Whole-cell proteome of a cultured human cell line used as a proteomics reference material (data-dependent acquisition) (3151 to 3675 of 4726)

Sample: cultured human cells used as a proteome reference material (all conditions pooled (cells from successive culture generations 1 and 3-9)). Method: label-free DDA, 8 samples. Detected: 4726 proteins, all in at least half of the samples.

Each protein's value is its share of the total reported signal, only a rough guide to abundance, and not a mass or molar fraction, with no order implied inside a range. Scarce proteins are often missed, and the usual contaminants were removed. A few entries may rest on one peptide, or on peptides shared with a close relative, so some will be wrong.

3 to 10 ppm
- AAK1 (AP2-associated protein kinase 1)
- AAR2 (Protein AAR2 homolog)
- AARS2 (Alanine--tRNA ligase, mitochondrial)
- ABCC2 (ATP-binding cassette sub-family C member 2)
- ABCC3 (ATP-binding cassette sub-family C member 3)
- ABR (Active breakpoint cluster region-related protein)
- ACAD10 (Acyl-CoA dehydrogenase family member 10)
- ACADS (Short-chain specific acyl-CoA dehydrogenase, mitochondrial)
- ACADSB (Short/branched chain specific acyl-CoA dehydrogenase, mitochondrial)
- ACAP2 (Arf-GAP with coiled-coil, ANK repeat and PH domain-containing protein 2)
- ACOT1/ACOT2 (Acyl-coenzyme A thioesterase 1)
- ACOX3 (Peroxisomal acyl-coenzyme A oxidase 3)
- ACSS2 (Acetyl-coenzyme A synthetase, cytoplasmic)
- ACTR10 (Actin-related protein 10)
- ACY1 (Aminoacylase-1)
- ADA (Adenosine deaminase)
- ADK (Adenosine kinase)
- ADO (2-aminoethanethiol dioxygenase)
- AFDN (Afadin)
- AGAP3 (Arf-GAP with GTPase, ANK repeat and PH domain-containing protein 3)
- AGO2 (Protein argonaute-2)
- AGPAT1 (1-acyl-sn-glycerol-3-phosphate acyltransferase alpha)
- AHCTF1 (Protein ELYS)
- AKAP1 (A-kinase anchor protein 1, mitochondrial)
- AKAP12 (A-kinase anchor protein 12)
- AKAP8L (A-kinase anchor protein 8-like)
- ALDH6A1 (Methylmalonate-semialdehyde/malonate-semialdehyde dehydrogenase [acylating], mitochondrial)
- ALG5 (Dolichyl-phosphate beta-glucosyltransferase)
- AMOTL2 (Angiomotin-like protein 2)
- ANAPC7 (Anaphase-promoting complex subunit 7)
- ANKHD1 (Ankyrin repeat and KH domain-containing protein 1)
- ANKRD35 (Ankyrin repeat domain-containing protein 35)
- ANO6 (Anoctamin-6)
- ARFGAP3 (ADP-ribosylation factor GTPase-activating protein 3)
- ARFGEF1 (Brefeldin A-inhibited guanine nucleotide-exchange protein 1)
- ARFGEF2 (Brefeldin A-inhibited guanine nucleotide-exchange protein 2)
- ARHGAP10 (Rho GTPase-activating protein 10)
- ARHGAP35 (Rho GTPase-activating protein 35)
- ASDURF (ASNSD1 upstream open reading frame protein)
- ATAD1 (Outer mitochondrial transmembrane helix translocase)
- ATAD3B (ATPase family AAA domain-containing protein 3B)
- ATXN7L3B (Ataxin-7-like protein 3B)
- AVL9 (Late secretory pathway protein AVL9 homolog)
- AZIN2 (Antizyme inhibitor 2)
- B4GALT1 (Beta-1,4-galactosyltransferase 1)
- BABAM1 (BRISC and BRCA1-A complex member 1)
- BCAR1 (Breast cancer anti-estrogen resistance protein 1)
- BLOC1S2 (Biogenesis of lysosome-related organelles complex 1 subunit 2)
- BLOC1S3 (Biogenesis of lysosome-related organelles complex 1 subunit 3)
- BNIP1 (Vesicle transport protein SEC20)
- BRD3 (Bromodomain-containing protein 3)
- BRD4 (Bromodomain-containing protein 4)
- C18orf32 (UPF0729 protein C18orf32)
- C9orf78 (Splicing factor C9orf78)
- CALCOCO2 (Calcium-binding and coiled-coil domain-containing protein 2)
- CAMLG (Guided entry of tail-anchored proteins factor CAMLG)
- CAPN5 (Calpain-5)
- CC2D1B (Coiled-coil and C2 domain-containing protein 1B)
- CCDC86 (Coiled-coil domain-containing protein 86)
- CCDC93 (Coiled-coil domain-containing protein 93)
- CCDC97 (Coiled-coil domain-containing protein 97)
- CCNB1 (G2/mitotic-specific cyclin-B1)
- CCNK (Cyclin-K)
- CCNL1 (Cyclin-L1)
- CCNY (Cyclin-Y)
- CCPG1 (Cell cycle progression protein 1)
- CD81 (CD81 antigen)
- CDK11B/CDK11A (Cyclin-dependent kinase 11B)
- CDK16 (Cyclin-dependent kinase 16)
- CDK7 (Cyclin-dependent kinase 7)
- CFAP298 (Cilia- and flagella-associated protein 298)
- CGGBP1 (CGG triplet repeat-binding protein 1)
- CIB1 (Calcium and integrin-binding protein 1)
- CLASP1 (CLIP-associating protein 1)
- CLPTM1L (Lipid scramblase CLPTM1L)
- CMC4 (Cx9C motif-containing protein 4)
- CNPY3 (Protein canopy homolog 3)
- COG5 (Conserved oligomeric Golgi complex subunit 5)
- COG7 (Conserved oligomeric Golgi complex subunit 7)
- COMMD1 (COMM domain-containing protein 1)
- COMMD3 (COMM domain-containing protein 3)
- COMMD4 (COMM domain-containing protein 4)
- COMMD5 (COMM domain-containing protein 5)
- COMMD9 (COMM domain-containing protein 9)
- CPSF1 (Cleavage and polyadenylation specificity factor subunit 1)
- CPT2 (Carnitine O-palmitoyltransferase 2, mitochondrial)
- CRTAP (Cartilage-associated protein)
- CSNK1D/CSNK1E (Casein kinase I isoform delta)
- CTCF (Transcriptional repressor CTCF)
- CTH (Cystathionine gamma-lyase)
- CTR9 (RNA polymerase-associated protein CTR9 homolog)
- CTU2 (Cytoplasmic tRNA 2-thiolation protein 2)
- CYP20A1 (Cytochrome P450 20A1)
- CYP51A1 (Lanosterol 14-alpha demethylase)
- DCAKD (Dephospho-CoA kinase domain-containing protein)
- DCP1A (mRNA-decapping enzyme 1A)
- DDI2 (Protein DDI1 homolog 2)
- DDX10 (Probable ATP-dependent RNA helicase DDX10)
- DDX51 (ATP-dependent RNA helicase DDX51)
- DENND10/DENND10P1 (DENN domain-containing protein 10)
- DGUOK (Deoxyguanosine kinase, mitochondrial)
- DHRS7B (Dehydrogenase/reductase SDR family member 7B)
- DHX16 (Pre-mRNA-splicing factor ATP-dependent RNA helicase DHX16)
- DIAPH2 (Protein diaphanous homolog 2)
- DIS3 (Exosome complex exonuclease RRP44)
- DNAAF10 (Dynein axonemal assembly factor 10)
- DNAJC10 (DnaJ homolog subfamily C member 10)
- DNM1 (Dynamin-1)
- DNMT1 (DNA (cytosine-5)-methyltransferase 1)
- DPP7 (Dipeptidyl peptidase 2)
- DPY19L1 (Protein C-mannosyl-transferase DPY19L1)
- DPYSL3 (Dihydropyrimidinase-related protein 3)
- DST (Dystonin)
- DTNBP1 (Dysbindin)
- DUS2 (tRNA-dihydrouridine(20) synthase [NAD(P)+]-like)
- DUSP12 (Dual specificity protein phosphatase 12)
- DYNLT3 (Dynein light chain Tctex-type 3)
- EDC3 (Enhancer of mRNA-decapping protein 3)
- EEF2K (Eukaryotic elongation factor 2 kinase)
- EHHADH (Peroxisomal bifunctional enzyme)
- EI24 (Etoposide-induced protein 2.4 homolog)
- EIF2B3 (Translation initiation factor eIF2B subunit gamma)
- EIF2D (Eukaryotic translation initiation factor 2D)
- ELMO2 (Engulfment and cell motility protein 2)
- ELP1 (Elongator complex protein 1)
- ELP2 (Elongator complex protein 2)
- ENDOG (Endonuclease G, mitochondrial)
- EPB41 (Protein 4.1)
- EPN2 (Epsin-2)
- EPS15 (Epidermal growth factor receptor substrate 15)
- ERAP1 (Endoplasmic reticulum aminopeptidase 1)
- ERC1 (ELKS/Rab6-interacting/CAST family member 1)
- ERGIC2 (Endoplasmic reticulum-Golgi intermediate compartment protein 2)
- ERLEC1 (Endoplasmic reticulum lectin 1)
- ERRFI1 (ERBB receptor feedback inhibitor 1)
- EXOC2 (Exocyst complex component 2)
- EXOC5 (Exocyst complex component 5)
- EXOC6 (Exocyst complex component 6)
- EXOSC4 (Exosome complex component RRP41)
- EXOSC8 (Exosome complex component RRP43)
- F11R (Junctional adhesion molecule A)
- FAM20B (Glycosaminoglycan xylosylkinase)
- FANCI (Fanconi anemia group I protein)
- FBLIM1 (Filamin-binding LIM protein 1)
- FDX1 (Adrenodoxin, mitochondrial)
- FTO (Alpha-ketoglutarate-dependent dioxygenase FTO)
- FXN (Frataxin, mitochondrial)
- GABPA (GA-binding protein alpha chain)
- GALNT1 (Polypeptide N-acetylgalactosaminyltransferase 1)
- GATM (Glycine amidinotransferase, mitochondrial)
- GCDH (Glutaryl-CoA dehydrogenase, mitochondrial)
- GEMIN5 (Gem-associated protein 5)
- GGA1 (ADP-ribosylation factor-binding protein GGA1)
- GGA3 (ADP-ribosylation factor-binding protein GGA3)
- GINS3 (DNA replication complex GINS protein PSF3)
- GLTP (Glycolipid transfer protein)
- GLYR1 (Cytokine-like nuclear factor N-PAC)
- GMDS (GDP-mannose 4,6 dehydratase)
- GMPR2 (GMP reductase 2)
- GNA14 (Guanine nucleotide-binding protein subunit alpha-14)
- GNL3L (Guanine nucleotide-binding protein-like 3-like protein)
- GOLGA4 (Golgin subfamily A member 4)
- GOLM2 (Protein GOLM2)
- GOSR1 (Golgi SNAP receptor complex member 1)
- GPAA1 (GPI-anchor transamidase component GPAA1)
- GPAT4 (Glycerol-3-phosphate acyltransferase 4)
- GPHN (Gephyrin)
- GPR89B/GPR89A (Golgi pH regulator B)
- GSTZ1 (Maleylacetoacetate isomerase)
- GTF2A1 (Transcription initiation factor IIA subunit 1)
- GTF2E2 (Transcription initiation factor IIE subunit beta)
- GTF2H2C/GTF2H2 (General transcription factor IIH subunit 2-like protein)
- GTF2H4 (General transcription factor IIH subunit 4)
- GTF3C1 (General transcription factor 3C polypeptide 1)
- GTF3C2 (General transcription factor 3C polypeptide 2)
- GTF3C3 (General transcription factor 3C polypeptide 3)
- GTPBP1 (GTP-binding protein 1)
- GUSB (Beta-glucuronidase)
- HABP4 (Intracellular hyaluronan-binding protein 4)
- HARS2 (Histidine--tRNA ligase, mitochondrial)
- HBS1L (HBS1-like protein)
- HDAC7 (Histone deacetylase 7)
- HEATR3 (HEAT repeat-containing protein 3)
- HIKESHI (Protein Hikeshi)
- HIP1 (Huntingtin-interacting protein 1)
- HLA-B (HLA class I histocompatibility antigen, B alpha chain)
- HMCES (Abasic site processing protein HMCES)
- HMGCS1 (Hydroxymethylglutaryl-CoA synthase, cytoplasmic)
- HNMT (Histamine N-methyltransferase)
- HSF1 (Heat shock factor protein 1)
- HTRA2 (Serine protease HTRA2, mitochondrial)
- ICMT (Protein-S-isoprenylcysteine O-methyltransferase)
- IFNGR1 (Interferon gamma receptor 1)
- IFT27 (Intraflagellar transport protein 27 homolog)
- ILKAP (Integrin-linked kinase-associated serine/threonine phosphatase 2C)
- IMP4 (U3 small nucleolar ribonucleoprotein protein IMP4)
- INTS14 (Integrator complex subunit 14)
- INTS3 (Integrator complex subunit 3)
- IPO8 (Importin-8)
- IQGAP2 (Ras GTPase-activating-like protein IQGAP2)
- IRAK1 (Interleukin-1 receptor-associated kinase 1)
- IREB2 (Iron-responsive element-binding protein 2)
- IRGQ (Immunity-related GTPase family Q protein)
- ISOC1 (Isochorismatase domain-containing protein 1)
- ITCH (E3 ubiquitin-protein ligase Itchy homolog)
- ITGA2 (Integrin alpha-2)
- ITGA5 (Integrin alpha-5)
- ITM2A (Integral membrane protein 2A)
- IWS1 (Protein IWS1 homolog)
- KCMF1 (E3 ubiquitin-protein ligase KCMF1)
- KDM6A/UTY (Lysine-specific demethylase 6A)
- KDSR (3-ketodihydrosphingosine reductase)
- KIF14 (Kinesin-like protein KIF14)
- KIF2C (Kinesin-like protein KIF2C)
- KIF4A (Chromosome-associated kinesin KIF4A)
- KIFBP (KIF-binding protein)
- KPNA6 (Importin subunit alpha-7)
- LANCL2 (LanC-like protein 2)
- LEMD3 (Inner nuclear membrane protein Man1)
- LGALS9 (Galectin-9)
- LGALSL (Galectin-related protein)
- LIG3 (DNA ligase 3)
- LIPA (Lysosomal acid lipase/cholesteryl ester hydrolase)
- LPCAT4 (Lysophospholipid acyltransferase LPCAT4)
- LPGAT1 (Acyl-CoA:lysophosphatidylglycerol acyltransferase 1)
- LRRC37B (Leucine-rich repeat-containing protein 37B)
- LRRC57 (Leucine-rich repeat-containing protein 57)
- LSS (Lanosterol synthase)
- LUZP1 (Leucine zipper protein 1)
- LYN (Tyrosine-protein kinase Lyn)
- MACROH2A2 (Core histone macro-H2A.2)
- MAN2A1 (Alpha-mannosidase 2)
- MAP2K4 (Dual specificity mitogen-activated protein kinase kinase 4)
- MAPK3 (Mitogen-activated protein kinase 3)
- MAPK9 (Mitogen-activated protein kinase 9)
- MAPRE3 (Microtubule-associated protein RP/EB family member 3)
- MARCHF5 (E3 ubiquitin-protein ligase MARCHF5)
- MARK2 (Serine/threonine-protein kinase MARK2)
- MCAT (Malonyl-CoA-acyl carrier protein transacylase, mitochondrial)
- MCMBP (Mini-chromosome maintenance complex-binding protein)
- MDC1 (Mediator of DNA damage checkpoint protein 1)
- MED10 (Mediator of RNA polymerase II transcription subunit 10)
- MED31 (Mediator of RNA polymerase II transcription subunit 31)
- MED9 (Mediator of RNA polymerase II transcription subunit 9)
- METTL14 (N(6)-adenosine-methyltransferase non-catalytic subunit METTL14)
- METTL3 (N(6)-adenosine-methyltransferase catalytic subunit METTL3)
- MGLL (Monoglyceride lipase)
- MIA2 (Melanoma inhibitory activity protein 2)
- MINPP1 (Multiple inositol polyphosphate phosphatase 1)
- MLKL (Mixed lineage kinase domain-like protein)
- MLPH (Melanophilin)
- MLST8 (Target of rapamycin complex subunit LST8)
- MOB2 (MOB kinase activator 2)
- MOCOS (Molybdenum cofactor sulfurase)
- MOGS (Mannosyl-oligosaccharide glucosidase)
- MORF4L1 (Mortality factor 4-like protein 1)
- MPHOSPH6 (M-phase phosphoprotein 6)
- MRI1 (Methylthioribose-1-phosphate isomerase)
- MRM1 (rRNA methyltransferase 1, mitochondrial)
- MRPL10 (Large ribosomal subunit protein uL10m)
- MRPL15 (Large ribosomal subunit protein uL15m)
- MRPL2 (Large ribosomal subunit protein uL2m)
- MRPL32 (Large ribosomal subunit protein bL32m)
- MRPL39 (Large ribosomal subunit protein mL39)
- MRPL52 (Large ribosomal subunit protein mL52)
- MRPS18A (Large ribosomal subunit protein mL66)
- MRPS5 (Small ribosomal subunit protein uS5m)
- MT-ND4 (NADH-ubiquinone oxidoreductase chain 4)
- MT1X/MT2A/MT1G/… (Metallothionein-1X)
- MTERF3 (Transcription termination factor 3, mitochondrial)
- MTHFS (5-formyltetrahydrofolate cyclo-ligase)
- MTPAP (Poly(A) RNA polymerase, mitochondrial)
- MTTP (Microsomal triglyceride transfer protein large subunit)
- MYD88 (Myeloid differentiation primary response protein MyD88)
- MYO15B (Unconventional myosin-XVB)
- MYO18A (Unconventional myosin-XVIIIa)
- NACC1 (Nucleus accumbens-associated protein 1)
- NCBP3 (Nuclear cap-binding protein subunit 3)
- NCS1 (Neuronal calcium sensor 1)
- NDC1 (Nucleoporin NDC1)
- NDUFA6 (NADH dehydrogenase [ubiquinone] 1 alpha subcomplex subunit 6)
- NEDD4 (E3 ubiquitin-protein ligase NEDD4)
- NEDD4L (E3 ubiquitin-protein ligase NEDD4-like)
- NELFCD (Negative elongation factor C/D)
- NFATC2IP (NFATC2-interacting protein)
- NFKB2 (Nuclear factor NF-kappa-B p100 subunit)
- NFU1 (NFU1 iron-sulfur cluster scaffold homolog, mitochondrial)
- NFYC (Nuclear transcription factor Y subunit gamma)
- NIN (Ninein)
- NOB1 (RNA-binding protein NOB1)
- NOL10 (Nucleolar protein 10)
- NOL12 (Nucleolar protein 12)
- NPC1L1 (NPC1-like intracellular cholesterol transporter 1)
- NR0B1 (Nuclear receptor subfamily 0 group B member 1)
- NT5C3A (Cytosolic 5'-nucleotidase 3A)
- NT5E (5'-nucleotidase)
- NUSAP1 (Nucleolar and spindle-associated protein 1)
- OPA3 (Optic atrophy 3 protein)
- ORAI1 (Calcium release-activated calcium channel protein 1)
- OSBPL11 (Oxysterol-binding protein-related protein 11)
- OSBPL9 (Oxysterol-binding protein-related protein 9)
- OXSM (3-oxoacyl-[acyl-carrier-protein] synthase, mitochondrial)
- P2RX4 (P2X purinoceptor 4)
- PAK1 (Serine/threonine-protein kinase PAK 1)
- PALS2 (Protein PALS2)
- PAPOLA (Poly(A) polymerase alpha)
- PARD6B (Partitioning defective 6 homolog beta)
- PARP4 (Protein mono-ADP-ribosyltransferase PARP4)
- PCID2 (PCI domain-containing protein 2)
- PCLAF (PCNA-associated factor)
- PDE6D (Retinal rod rhodopsin-sensitive cGMP 3',5'-cyclic phosphodiesterase subunit delta)
- PDIA5 (Protein disulfide-isomerase A5)
- PEX14 (Peroxisomal membrane protein PEX14)
- PEX3 (Peroxisomal biogenesis factor 3)
- PHAX (Phosphorylated adapter RNA export protein)
- PHC2 (Polyhomeotic-like protein 2)
- PHLDA1 (Pleckstrin homology-like domain family A member 1)
- PHPT1 (14 kDa phosphohistidine phosphatase)
- PIGK (GPI-anchor transamidase)
- PIK3C2A (Phosphatidylinositol 4-phosphate 3-kinase C2 domain-containing subunit alpha)
- PIP4P1 (Type 1 phosphatidylinositol 4,5-bisphosphate 4-phosphatase)
- PIP4P2 (Type 2 phosphatidylinositol 4,5-bisphosphate 4-phosphatase)
- PIR (Pirin)
- PKN2 (Serine/threonine-protein kinase N2)
- PKP3 (Plakophilin-3)
- PLAA (Phospholipase A-2-activating protein)
- PLD3 (5'-3' exonuclease PLD3)
- PLEKHA5 (Pleckstrin homology domain-containing family A member 5)
- PLEKHF2 (Pleckstrin homology domain-containing family F member 2)
- PLIN4 (Perilipin-4)
- PLOD2 (Procollagen-lysine,2-oxoglutarate 5-dioxygenase 2)
- PLP2 (Proteolipid protein 2)
- PLPP2 (Phospholipid phosphatase 2)
- PLSCR1 (Phospholipid scramblase 1)
- PLXNA1 (Plexin-A1)
- PLXND1 (Plexin-D1)
- POGLUT3 (Protein O-glucosyltransferase 3)
- POGZ (Pogo transposable element with ZNF domain)
- POLD1 (DNA polymerase delta catalytic subunit)
- POLD2 (DNA polymerase delta subunit 2)
- POLR1A (DNA-directed RNA polymerase I subunit RPA1)
- POLR1D (DNA-directed RNA polymerases I and III subunit RPAC2)
- POLR2D (DNA-directed RNA polymerase II subunit RPB4)
- POLR3GL (DNA-directed RNA polymerase III subunit RPC7-like)
- POLR3K (DNA-directed RNA polymerase III subunit RPC10)
- POU2F1/POU2F3/POU2F2 (POU domain, class 2, transcription factor 1)
- PPFIBP1 (Liprin-beta-1)
- PPM1F (Protein phosphatase 1F)
- PPP1R10 (Serine/threonine-protein phosphatase 1 regulatory subunit 10)
- PPP2R1B (Serine/threonine-protein phosphatase 2A 65 kDa regulatory subunit A beta isoform)
- PPP2R5A (Serine/threonine-protein phosphatase 2A 56 kDa regulatory subunit alpha isoform)
- PPP4R2 (Serine/threonine-protein phosphatase 4 regulatory subunit 2)
- PPWD1 (Peptidylprolyl isomerase domain and WD repeat-containing protein 1)
- PRC1 (Protein regulator of cytokinesis 1)
- PRKACB (cAMP-dependent protein kinase catalytic subunit beta)
- PRKCB (Protein kinase C beta type)
- PRKCH/PRKCE (Protein kinase C eta type)
- PRKCI (Protein kinase C iota type)
- PRKD2 (Serine/threonine-protein kinase D2)
- PRPF38A (Pre-mRNA-splicing factor 38A)
- PRPF38B (Pre-mRNA-splicing factor 38B)
- PSMB10 (Proteasome subunit beta type-10)
- PSME4 (Proteasome activator complex subunit 4)
- PTCD3 (Small ribosomal subunit protein mS39)
- PTPN12 (Tyrosine-protein phosphatase non-receptor type 12)
- PTPN2 (Tyrosine-protein phosphatase non-receptor type 2)
- PTPN23 (Tyrosine-protein phosphatase non-receptor type 23)
- PUM3 (Pumilio homolog 3)
- Q6ZSR9 (Uncharacterized protein FLJ45252)
- QRICH1 (Transcriptional regulator QRICH1)
- RAB12 (Ras-related protein Rab-12)
- RAB34 (Ras-related protein Rab-34)
- RAB3GAP1 (Rab3 GTPase-activating protein catalytic subunit)
- RAB4A (Ras-related protein Rab-4A)
- RAB4B (Ras-related protein Rab-4B)
- RABGEF1 (Rab5 GDP/GTP exchange factor)
- RACGAP1 (Rac GTPase-activating protein 1)
- RAP1GAP (Rap1 GTPase-activating protein 1)
- RBFOX2 (RNA binding protein fox-1 homolog 2)
- RBM15 (RNA-binding protein 15)
- RBM19 (Probable RNA-binding protein 19)
- RBM27 (RNA-binding protein 27)
- RBPMS (RNA-binding protein with multiple splicing)
- RCC1L (RCC1-like G exchanging factor-like protein)
- RECQL5 (ATP-dependent DNA helicase Q5)
- RETREG2 (Reticulophagy regulator 2)
- RGPD3/RGPD4 (RanBP2-like and GRIP domain-containing protein 3)
- RIF1 (Telomere-associated protein RIF1)
- RIOX2 (Ribosomal oxygenase 2)
- RIPK1 (Receptor-interacting serine/threonine-protein kinase 1)
- RIPK2 (Receptor-interacting serine/threonine-protein kinase 2)
- RNF121 (E3 ubiquitin ligase RNF121)
- RNF181 (E3 ubiquitin-protein ligase RNF181)
- RNF20 (E3 ubiquitin-protein ligase BRE1A)
- RNF214 (RING finger protein 214)
- RNF25 (E3 ubiquitin-protein ligase RNF25)
- RPIA (Ribose-5-phosphate isomerase)
- RPP25 (Ribonuclease P protein subunit p25)
- RPP38 (Ribonuclease P protein subunit p38)
- RPS19BP1 (Active regulator of SIRT1)
- SCAF11 (Protein SCAF11)
- SCAF4 (SR-related and CTD-associated factor 4)
- SCRIB (Protein scribble homolog)
- SCRN3 (Secernin-3)
- SDE2 (Splicing regulator SDE2)
- SDHC (Succinate dehydrogenase cytochrome b560 subunit, mitochondrial)
- SEC24A (Protein transport protein Sec24A)
- SEC62 (Translocation protein SEC62)
- SELENOF (Selenoprotein F)
- SENP3 (Sentrin-specific protease 3)
- SETD3 (Actin-histidine N-methyltransferase)
- SH2D4A (SH2 domain-containing protein 4A)
- SH3KBP1 (SH3 domain-containing kinase-binding protein 1)
- SHROOM3 (Protein Shroom3)
- SIAE (Sialate O-acetylesterase)
- SIRT2 (NAD-dependent protein deacetylase sirtuin-2)
- SIRT5 (NAD-dependent protein deacylase sirtuin-5, mitochondrial)
- SKIC2 (Superkiller complex protein 2)
- SKIC3 (Superkiller complex protein 3)
- SLC1A4 (Neutral amino acid transporter A)
- SLC25A19 (Mitochondrial thiamine pyrophosphate carrier)
- SLC25A44 (Solute carrier family 25 member 44)
- SLC33A1 (Acetyl-coenzyme A transporter 1)
- SLC35E1 (Solute carrier family 35 member E1)
- SLC35F2 (Solute carrier family 35 member F2)
- SLC38A7 (Sodium-coupled neutral amino acid transporter 7)
- SLC39A14 (Metal cation symporter ZIP14)
- SLC39A9 (Zinc transporter ZIP9)
- SLC4A7 (Sodium bicarbonate cotransporter 3)
- SLC7A11 (Cystine/glutamate transporter)
- SMARCA1 (SWI/SNF-related matrix-associated actin-dependent regulator of chromatin subfamily A member 1)
- SMARCD1 (SWI/SNF-related matrix-associated actin-dependent regulator of chromatin subfamily D member 1)
- SMARCD2 (SWI/SNF-related matrix-associated actin-dependent regulator of chromatin subfamily D member 2)
- SMIM12 (Small integral membrane protein 12)
- SMYD5 (Protein-lysine N-trimethyltransferase SMYD5)
- SNAP29 (Synaptosomal-associated protein 29)
- SNX17 (Sorting nexin-17)
- SOAT1 (Sterol O-acyltransferase 1)
- SPOUT1 (28S rRNA (uridine-N(3))-methyltransferase)
- STAT6 (Signal transducer and activator of transcription 6)
- STEAP1 (STEAP1 protein)
- STEEP1 (STING ER exit protein)
- STING1 (Stimulator of interferon genes protein)
- STK26 (Serine/threonine-protein kinase 26)
- STK3 (Serine/threonine-protein kinase 3)
- STRN4 (Striatin-4)
- STX16 (Syntaxin-16)
- SUCLA2 (Succinate--CoA ligase [ADP-forming] subunit beta, mitochondrial)
- SUMF1 (Formylglycine-generating enzyme)
- SUN1 (SUN domain-containing protein 1)
- SUPV3L1 (ATP-dependent RNA helicase SUPV3L1, mitochondrial)
- SURF1 (Surfeit locus protein 1)
- SURF6 (Surfeit locus protein 6)
- SYNE1 (Nesprin-1)
- SYNJ2BP (Synaptojanin-2-binding protein)
- SYVN1 (E3 ubiquitin-protein ligase synoviolin)
- TAP1 (Antigen peptide transporter 1)
- TAPBP (Tapasin)
- TARBP2 (RISC-loading complex subunit TARBP2)
- TBC1D13 (TBC1 domain family member 13)
- TBC1D23 (TBC1 domain family member 23)
- TBCC (Tubulin-specific chaperone C)
- TBXAS1 (Thromboxane-A synthase)
- TCEAL4 (Transcription elongation factor A protein-like 4)
- TCIRG1 (V-type proton ATPase 116 kDa subunit a 3)
- TEX2 (Testis-expressed protein 2)
- THEM4 (Acyl-coenzyme A thioesterase THEM4)
- THG1L (Probable tRNA(His) guanylyltransferase)
- TIA1 (Cytotoxic granule associated RNA binding protein TIA1)
- TIMM29 (Mitochondrial import inner membrane translocase subunit Tim29)
- TLE1/TLE4/TLE2/… (Transducin-like enhancer protein 1)
- TM9SF1 (Transmembrane 9 superfamily member 1)
- TMEM120A (Transmembrane protein 120A)
- TMEM184C (Transmembrane protein 184C)
- TMEM245 (Transmembrane protein 245)
- TMEM41A (Transmembrane protein 41A)
- TMTC3 (Protein O-mannosyl-transferase TMTC3)
- TNFRSF10B (Tumor necrosis factor receptor superfamily member 10B)
- TNPO2 (Transportin-2)
- TOX4 (TOX high mobility group box family member 4)
- TPP2 (Tripeptidyl-peptidase 2)
- TRIM56 (E3 ubiquitin-protein ligase TRIM56)
- TRMT1L (tRNA (guanine(27)-N(2))-dimethyltransferase)
- TSSC4 (U5 small nuclear ribonucleoprotein TSSC4)
- TTYH2 (Protein tweety homolog 2)
- TUBG1/TUBG2 (Tubulin gamma-1 chain)
- UAP1 (UDP-N-acetylhexosamine pyrophosphorylase)
- UBAP2 (Ubiquitin-associated protein 2)
- UBE3A (Ubiquitin-protein ligase E3A)
- UBL7 (Ubiquitin-like protein 7)
- UBLCP1 (Ubiquitin-like domain-containing CTD phosphatase 1)
- UBR5 (E3 ubiquitin-protein ligase UBR5)
- UGCG (Ceramide glucosyltransferase)
- UGT1A8/UGT1A9 (UDP-glucuronosyltransferase 1A8)
- URI1 (Unconventional prefoldin RPB5 interactor 1)
- USF1 (Upstream stimulatory factor 1)
- USP3 (Ubiquitin carboxyl-terminal hydrolase 3)
- UTP11 (Probable U3 small nucleolar RNA-associated protein 11)
- UTP20 (Small subunit processome component 20 homolog)
- UTP6 (U3 small nucleolar RNA-associated protein 6 homolog)
- VHL (von Hippel-Lindau disease tumor suppressor)
- VPS18 (Vacuolar protein sorting-associated protein 18 homolog)
- VPS25 (Vacuolar protein-sorting-associated protein 25)
- VPS33A (Vacuolar protein sorting-associated protein 33A)
- VPS4A (Vacuolar protein sorting-associated protein 4A)
- VPS50 (Syndetin)
- VPS72 (Vacuolar protein sorting-associated protein 72 homolog)
- WDR55 (WD repeat-containing protein 55)
- XPNPEP3 (Xaa-Pro aminopeptidase 3)
- XPR1 (Solute carrier family 53 member 1)
- XRCC1 (DNA repair protein XRCC1)
- XRCC4 (DNA repair protein XRCC4)
- YES1 (Tyrosine-protein kinase Yes)
- YIPF3 (Protein YIPF3)
- YLPM1 (YLP motif-containing protein 1)
- ZBTB7A (Zinc finger and BTB domain-containing protein 7A)
- ZC3H18 (Zinc finger CCCH domain-containing protein 18)
- ZC3HAV1L (Zinc finger CCCH-type antiviral protein 1-like)
- ZFAND6 (AN1-type zinc finger protein 6)
- ZFP91 (E3 ubiquitin-protein ligase ZFP91)
- ZMAT2 (Zinc finger matrin-type protein 2)
- ZMYND8 (MYND-type zinc finger-containing chromatin reader ZMYND8)
- ZNF346 (Zinc finger protein 346)
- ZNF598 (E3 ubiquitin-protein ligase ZNF598)
- ZNF638 (Zinc finger protein 638)